Indoleacetylglutamine

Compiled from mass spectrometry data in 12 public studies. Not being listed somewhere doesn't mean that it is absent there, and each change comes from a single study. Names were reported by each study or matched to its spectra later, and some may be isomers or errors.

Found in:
blood plasma (Homo sapiens)	9 studies
urine (Homo sapiens)	3 studies
blood serum (Homo sapiens)	2 studies
blood serum (Homo sapiens with Plasmodium falciparum)	1 study